Title: Epb41l1, Band 4.1-like protein 1 in Mus musculus (entries 1 to 197 of 394)

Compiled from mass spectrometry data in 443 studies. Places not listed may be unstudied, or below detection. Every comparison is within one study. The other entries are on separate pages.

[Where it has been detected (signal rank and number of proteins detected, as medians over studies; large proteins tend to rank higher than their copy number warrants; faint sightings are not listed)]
- cultured hippocampal neurons; no. 98 of 4400 (1 study)
- prefrontal cortex; no. 130 of 5600 (4 studies, 56 to 250)
- mixed forebrain culture; no. 200 of 3300 (1 study)
- cortical neurons (Mus musculus with West Nile virus); no. 280 of 4800 (1 study)
- cortico-hippocampal neurons; no. 270 of 3800 (1 study)
- frontal cortex; no. 290 of 4200 (3 studies, 170 to 450)
- thalamus; no. 330 of 5200 (2 studies, 79 to 580)
- dentate gyrus; no. 290 of 3800 (2 studies, 140 to 450)
- hippocampus; no. 320 of 4100 (46 studies, middle half 230 to 510)
- striatum; no. 350 of 4700 (11 studies, middle half 290 to 450)
- cerebral cortex; no. 340 of 4400 (16 studies, middle half 300 to 410)
- brain; no. 360 of 4400 (46 studies, middle half 200 to 580)
- olfactory bulb; no. 370 of 4800 (2 studies, 320 to 420)
- medial prefrontal cortex; no. 280 of 2400 (1 study)
- hippocampal neurons; no. 520 of 7300 (2 studies, 180 to 860)
- cortical neurons; no. 450 of 4900 (9 studies, middle half 240 to 610)
- motor cortex; no. 310 of 2100 (1 study)
- ventral tegmental area; no. 400 of 3200 (1 study)
- primary neurons; no. 510 of 5000 (2 studies, 490 to 520)
- forebrain; no. 490 of 4700 (2 studies, 260 to 730)
- cortex; no. 420 of 3400 (4 studies, 130 to 1300)
- corpus callosum; no. 620 of 5100 (2 studies, 450 to 800)
- hypothalamus; no. 540 of 3600 (8 studies, middle half 350 to 700)
- Purkinje cells; no. 510 of 2600 (1 study)
- cerebellum; no. 600 of 3500 (12 studies, middle half 490 to 660)
- brainstem; no. 730 of 5000 (2 studies, 620 to 840)
- midbrain; no. 750 of 5100 (1 study)
- spinal cord; no. 640 of 3300 (5 studies, 520 to 740)
- forebrain excitatory neurons; no. 770 of 4700 (1 study)
- nucleus accumbens; no. 480 of 1500 (3 studies, 300 to 790)
- hippocampal slice culture; no. 540 of 1800 (1 study)
- intestinal crypts; no. 820 of 4100 (1 study)
- medial forebrain bundle; no. 530 of 1500 (1 study)
- nucleus pulposus; no. 910 of 4300 (1 study)
- dentate gyrus granule cell layer; no. 860 of 3700 (1 study)
- caudate putamen; no. 540 of 1500 (1 study)
- ventral mesencephalon; no. 550 of 1500 (1 study)
- cornea; no. 450 of 1000 (2 studies, 400 to 510)
- blastocyst; no. 1100 of 4300 (2 studies)
- macrophages; no. 1300 of 5500 (2 studies, 600 to 1900)
- hippocampal CA pyramidal cell layer; no. 1000 of 3800 (1 study)
- GT1-7 cells; no. 1100 of 3700 (1 study)
- embryonic cerebral cortex; no. 1400 of 6200 (2 studies, 1200 to 1500)
- cornea (Mus musculus with Homo sapiens); no. 520 of 830 (1 study)
- alveolar type 2 cells; no. 1100 of 3700 (1 study)
- MH22a cells; no. 1500 of 6300 (1 study)
- adipose tissue; no. 1500 of 6500 (1 study)
- kidney; no. 1400 of 5100 (25 studies, middle half 990 to 1800)
- kidney tubules; no. 1500 of 6100 (2 studies)
- TtT/GF cells; no. 850 of 2000 (1 study)
- hepatoma cells; no. 1800 of 8600 (1 study)
- lens fiber cells; no. 960 of 2300 (1 study)
- E0771 cells; no. 1600 of 6000 (1 study)
- inhibitory forebrain neurons; no. 1300 of 3800 (1 study)
- cecum; no. 1400 of 4200 (1 study)
- distal colon; no. 1600 of 6000 (1 study)
- CGR8 cells; no. 1700 of 6000 (1 study)
- cortical astrocytes; no. 1800 of 6500 (1 study)
- peritoneal macrophages; no. 1800 of 6800 (1 study)
- fibroblasts; no. 1800 of 6400 (2 studies, 1700 to 1800)
- subcutaneous adipose tissue; no. 1700 of 6200 (2 studies, 1400 to 2100)
- proximal colon; no. 1700 of 5900 (1 study)
- colon epithelial cells; no. 1700 of 5800 (4 studies, 1200 to 1900)
- visceral adipose tissue; no. 1800 of 6300 (2 studies, 1500 to 2000)
- stomach; no. 2000 of 7700 (3 studies, 1700 to 2900)
- gonadal adipose tissue; no. 1900 of 6400 (1 study)
- Hoxb8-derived macrophages; no. 1700 of 5100 (2 studies, 1400 to 1900)
- bone marrow-derived macrophages; no. 1600 of 4300 (10 studies, middle half 1300 to 1600)
- gonadal white adipocytes; no. 2100 of 7600 (1 study)
- submandibular gland; no. 1500 of 3900 (1 study)
- lung fibroblasts; no. 2000 of 7100 (1 study)
- Neuro-2a cells; no. 2000 of 6900 (3 studies, 2000 to 4200)
- embryo head; no. 2100 of 7400 (1 study)
- LLC cells; no. 1900 of 5500 (1 study)
- gastric epithelial cells; no. 1700 of 4400 (1 study)
- epididymal white adipose tissue; no. 1900 of 5500 (4 studies, 1500 to 2300)
- circle of Willis; no. 1700 of 4000 (1 study)
- brown adipose tissue; no. 1900 of 5300 (7 studies, 610 to 2900)
- kidney (Mus musculus with Mouse kidney parvovirus); no. 1200 of 2100 (1 study)
- Y1 cells; no. 1600 of 3400 (1 study)
- reticulocytes; no. 1200 of 2000 (1 study)
- kidney cortex; no. 1200 of 1700 (2 studies)
- kidney medullary cells; no. 1800 of 4200 (1 study)
- ileum; no. 2200 of 6100 (1 study)
- BV-2 cells; no. 2200 of 6200 (3 studies, 1500 to 3700)
- muscle stem cells; no. 2200 of 5900 (2 studies, 1200 to 3200)
- neural retina; no. 2300 of 6200 (2 studies, 2200 to 2400)
- NSC-34 cells; no. 2300 of 6300 (1 study)
- 3T3-L1 adipocytes; no. 1400 of 2200 (1 study)
- sciatic nerve; no. 2200 of 5500 (4 studies, 1700 to 2700)
- intestinal epithelial cells; no. 2500 of 7300 (1 study)
- naive CD4+ T cells; no. 1900 of 3800 (1 study)
- Pfa1 cells; no. 1900 of 4100 (1 study)
- glomerulus; no. 2000 of 4200 (3 studies, 840 to 3300)
- colon (Mus musculus with Citrobacter rodentium); no. 2100 of 4700 (1 study)
- tenocytes; no. 2400 of 6200 (1 study)
- neural progenitor cells; no. 1500 of 2400 (1 study)
- large intestine; no. 2700 of 7300 (1 study)
- mast cells; no. 2600 of 6600 (1 study)
- podocytes; no. 2700 of 7400 (1 study)
- subcutaneous white adipose tissue; no. 2500 of 6100 (3 studies, 1800 to 2800)
- retina; no. 2200 of 4600 (8 studies, middle half 1600 to 2700)
- sublingual gland; no. 2000 of 3900 (1 study)
- pelvis; no. 2500 of 6100 (1 study)
- iKras PDAC cells; no. 2400 of 5100 (1 study)
- cortical GFP-negative cells; no. 2300 of 4700 (1 study)
- calvarial osteoblasts; no. 2400 of 4800 (1 study)
- C2C12 cells; no. 2600 of 6100 (2 studies, 2400 to 2900)
- embryonic stem cells; no. 2600 of 5500 (16 studies, middle half 2300 to 2800)
- embryonic fibroblasts; no. 2800 of 6500 (16 studies, middle half 2300 to 3500)
- brain endothelial cells; no. 3000 of 7200 (1 study)
- alveolar macrophages; no. 2200 of 4000 (1 study)
- peritoneal exudate cells; no. 2500 of 4700 (1 study)
- heart; no. 2500 of 4900 (3 studies, 2400 to 4600)
- granulosa cells; no. 2100 of 3200 (1 study)
- mIMCD-3 cells; no. 2700 of 5100 (2 studies, 2300 to 3000)
- NIH-3T3 cells; no. 3000 of 6200 (4 studies, 2700 to 3200)
- testis; no. 3800 of 9600 (2 studies, 1800 to 5800)
- skin fibroblasts; no. 2900 of 5400 (1 study)
- peritoneal mast cells; no. 2700 of 4700 (1 study)
- thoracic aorta; no. 3500 of 7900 (1 study)
- liver; no. 3100 of 6300 (18 studies, middle half 2400 to 4000)
- B16-F10 cells; no. 3400 of 7400 (1 study)
- aorta; no. 2700 of 4600 (2 studies, 2500 to 2900)
- ovary; no. 3400 of 6900 (2 studies, 2000 to 4700)
- lung; no. 3300 of 6800 (10 studies, middle half 2600 to 4000)
- preosteoclasts; no. 3000 of 5600 (1 study)
- colon epithelium (Mus musculus with Citrobacter rodentium); no. 3300 of 6300 (1 study)
- intestine; no. 3600 of 7800 (2 studies, 2600 to 4600)
- spermatogonia; no. 2800 of 4600 (1 study)
- pancreas; no. 3600 of 7400 (2 studies, 3200 to 4000)
- small cell lung cancer cells; no. 3200 of 5700 (1 study)
- pancreatic cancer cells; no. 3500 of 7100 (1 study)
- astrocytes; no. 3300 of 6200 (1 study)
- dorsal root ganglion; no. 3800 of 7900 (3 studies, 2300 to 4100)
- primary myoblasts; no. 3300 of 6000 (1 study)
- pluripotent stem cells; no. 3600 of 7000 (1 study)
- pancreatic islets; no. 4000 of 8400 (3 studies, 3500 to 4800)
- bone marrow; no. 3800 of 7600 (2 studies, 3500 to 4100)
- pericytes; no. 3100 of 5000 (1 study)
- CLU177 cells; no. 2800 of 4100 (1 study)
- skeletal muscle; no. 3200 of 5100 (2 studies, 2100 to 4200)
- neuroblastoma tumor; no. 4000 of 8200 (2 studies, 3000 to 5000)
- splenic red pulp macrophages; no. 3500 of 6400 (1 study)
- colon; no. 4100 of 8200 (4 studies, 1200 to 5900)
- paw skin; no. 3800 of 6900 (2 studies, 3700 to 3800)
- glomeruli; no. 4500 of 9700 (1 study)
- Hepa 1-6 cells; no. 4000 of 7800 (1 study)
- spleen; no. 3800 of 6600 (3 studies, 3700 to 5100)
- pancreatic epithelial cells; no. 3500 of 5400 (1 study)
- hippocampal graft (Homo sapiens with Mus musculus); no. 4200 of 7600 (1 study)
- neocortex; no. 3500 of 5100 (1 study)
- N9 microglia; no. 3900 of 6300 (1 study)
- LM3 cells; no. 3700 of 5800 (1 study)
- small intestine; no. 3600 of 5200 (1 study)
- femur; no. 4200 of 6200 (1 study)
- CD4+ T cells; no. 4600 of 7100 (1 study)
- CD8+ T cells; no. 5100 of 7700 (2 studies, 5000 to 5200)
- kidney glomerulus; no. 5600 of 8800 (1 study)
- MIN6 cells; no. 5500 of 8300 (1 study)
- spinal cord macrophages; no. 5700 of 8400 (1 study)

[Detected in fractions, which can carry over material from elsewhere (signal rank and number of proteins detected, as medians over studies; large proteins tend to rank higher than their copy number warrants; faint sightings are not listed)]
- brain, RNA-bound proteins (XRNAX); no. 61 of 670 (1 study)
- brain, synaptoneurosomes; no. 160 of 4300 (1 study)
- cerebral cortex, synaptoneurosomes; no. 210 of 5500 (2 studies, 63 to 350)
- hippocampus, FACS-sorted mossy fiber synaptosomes; no. 160 of 2400 (1 study)
- hippocampus, autophagic vesicles; no. 140 of 1800 (1 study)
- cerebral cortex, synaptosomes; no. 350 of 6400 (2 studies, 180 to 530)
- spinal cord, insoluble fraction; no. 280 of 3800 (1 study)
- brain, synaptosomes; no. 220 of 1800 (1 study)
- inferior colliculus, synaptosome-enriched P2 fraction; no. 360 of 4700 (1 study)
- striatum, synaptosomes; no. 470 of 7800 (1 study)
- hippocampus, synaptic membranes; no. 290 of 2900 (1 study)
- cortical neuron neurites, neurites; no. 370 of 4500 (1 study)
- hippocampus, cytosol; no. 500 of 7800 (1 study)
- cerebral cortex, cytosol; no. 550 of 8200 (1 study)
- brain, synaptic vesicles; no. 340 of 3100 (1 study)
- forebrain, integral membranes; no. 280 of 1900 (1 study)
- striatum synaptosomes, synaptosomes; no. 360 of 2500 (1 study)
- synaptosomes; no. 360 of 2300 (2 studies, 340 to 380)
- prefrontal cortex, synaptic membranes; no. 450 of 3100 (1 study)
- hippocampus, synaptosomes; no. 570 of 4900 (4 studies, 150 to 760)
- cerebellum, synaptic membranes; no. 470 of 3000 (1 study)
- hippocampus, P2 membrane fraction; no. 460 of 2900 (1 study)
- brain, extracellular vesicles; no. 470 of 2900 (2 studies, 370 to 560)
- cerebral cortex, synaptic fraction; no. 370 of 1700 (1 study)
- brain, mitochondria; no. 480 of 2700 (2 studies, 410 to 560)
- cortical neuron soma, soma; no. 710 of 5800 (1 study)
- hippocampus, soluble fraction; no. 370 of 1500 (1 study)
- cerebral cortex, synaptic membranes; no. 330 of 1100 (1 study)
- cortical neurons, axons; no. 340 of 1100 (1 study)
- 8661 pancreatic cancer cells, culture medium; no. 520 of 2600 (1 study)
- 9091 pancreatic cancer cells, culture medium; no. 560 of 2700 (1 study)
- striatum, synaptic membranes; no. 570 of 2700 (2 studies, 540 to 590)
- cortical neurons, membranes; no. 520 of 2100 (1 study)
- E0771 LM2 cells, plasma membrane; no. 760 of 3300 (1 study)
- brown adipose tissue, mitochondria; no. 1000 of 4300 (1 study)
- GT1-7 cells, light organelle pellet; no. 960 of 3500 (1 study)